UPF0257 lipoprotein YnfC (ynfC), Escherichia coli

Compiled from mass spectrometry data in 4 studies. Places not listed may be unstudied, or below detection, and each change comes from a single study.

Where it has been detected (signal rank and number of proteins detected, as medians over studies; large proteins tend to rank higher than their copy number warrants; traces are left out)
- biofilm | rank 1700 of 2500 (1 study)

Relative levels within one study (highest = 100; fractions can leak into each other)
- fractions of cultured cells: membrane vesicles, gradient fraction 4 100, membrane vesicles, gradient fraction 3 87, membrane vesicles, gradient fraction 5 85, membrane vesicles, gradient fraction 6 73, down to membrane vesicles, gradient fraction 11 44

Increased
- Escherichia coli BW25113 cultures carrying the pMW118 vector; ssrA deletion vs wild type, both with pMW118 vector: quantified only in ΔssrA (n=3)

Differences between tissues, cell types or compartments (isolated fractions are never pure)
- Escherichia coli K-12 MG1655 cells grown in LB to early stationary phase; Tris/Triton X-100-soluble fraction vs Tris-soluble fraction: quantified only in Triton-soluble (n=3)